## Mus musculus Gpr39 – G-protein coupled receptor 39

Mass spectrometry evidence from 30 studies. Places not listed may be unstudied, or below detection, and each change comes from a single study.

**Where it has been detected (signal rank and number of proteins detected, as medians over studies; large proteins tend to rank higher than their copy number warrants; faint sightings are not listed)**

lymph node fibroblastic reticular cells	no. 1700 of 2800 (1 study)
pancreatic cancer cells	no. 3200 of 7100 (1 study)
podocytes	no. 3300 of 7400 (1 study)
MEF cells	no. 3100 of 5100 (1 study)
pancreatic islets	no. 4100 of 8400 (3 studies, 3200 to 5600)
hepatoma cells	no. 4200 of 8600 (1 study)
embryonic fibroblasts	no. 5200 of 8200 (5 studies, 4100 to 6200)
liver	no. 5200 of 8200 (4 studies, 2700 to 5600)
stomach	no. 5100 of 7700 (1 study)
intestine	no. 5300 of 8000 (1 study)
thoracic aorta	no. 5400 of 7900 (1 study)

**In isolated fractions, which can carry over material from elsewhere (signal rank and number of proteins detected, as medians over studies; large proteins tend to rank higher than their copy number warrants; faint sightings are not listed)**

embryonic fibroblasts, cell surface	no. 58 of 570 (1 study)

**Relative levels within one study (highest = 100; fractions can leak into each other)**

fractions of 4T1 cells: small extracellular vesicles 100, large extracellular vesicles 42, motile vesicles 37, 2800 g pellet 36, down to blebbisomes 35

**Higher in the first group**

EpCAM+ colonic epithelial cells sorted from distal colon of C57BL/6 mice; wild-type C. rodentium-attached cells (6 dpi) vs uninfected: 1.6× (n=3)
EpCAM+ colonic epithelial cells sorted from distal colon of C57BL/6 mice; CRM12 C. rodentium-attached cells (6 dpi) vs uninfected: 1.6× (n=3)
mini-gut organoids grown from mouse Lgr5+ intestinal stem cells in Matrigel; differentiated enterocyte-like state (Wnt inhibition with IWP-2) vs crypt-like state (Wnt stimulation with CHIR99021): 1.8× (n=3)
mini-gut organoids grown in Matrigel from mouse Lgr5+ intestinal stem cells; differentiated (Wnt inhibition, IWP-2) vs crypt-like (Wnt stimulation, CHIR99021): 1.8× (n=3)
liver of male C57BL/6 mice; CCl4 vs olive oil control: 1.6× (n=3)
liver of mice; advanced NASH (fibrotic) vs normal: 2.9× (n=8)
liver of adult male CD2F1 mice; C26 tumour-bearing cachexia vs PBS control, both vehicle-treated: 3.1× (n=4)
lung tissue of mice; bleomycin-induced fibrosis at day 28 vs healthy day 0: 2.7× (n=4)
mouse embryonic fibroblast (MEF) cells; osmotic stress (sucrose 450 mosm/L, 24 h) vs control medium, both mock transfected: 2.3× (n=5)
mouse embryonic fibroblast (MEF) cells; osmotic stress (sucrose 450 mosm/L, 24 h) vs control medium, both Bpgm knockdown: 1.7× (n=5)

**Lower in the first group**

mouse C3H10T1/2 cells; Acly shRNA knockdown vs control: 2.7× (n=3)
liver of male C57BL/6 mice; NPLC0393 vs no NPLC0393, both with CCl4: 1.5× (n=3)

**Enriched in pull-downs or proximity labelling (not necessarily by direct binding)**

probe-labelled protein pull-downs from mouse PDA530 Met pancreatic cancer cells overexpressing ZDHHC20; ZDHHC20 Y181G vs wild-type ZDHHC20, both with C18-Bz palmitate probe: quantified only in Y181G ZDHHC20 (n=4)

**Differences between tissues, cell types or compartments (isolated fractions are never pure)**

extracellular vesicles from mouse 4T1 breast cancer cells; MoVes vs small EVs: 2.3× lower (n=3)

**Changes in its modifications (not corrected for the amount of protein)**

T256 phosphorylation (Q5U431): ULK1/ULK2 double knockout mouse embryonic fibroblasts; HBSS starvation (1 h) vs fed DMEM, in ULK1-re-expressing cells: 2.9× higher (n=5)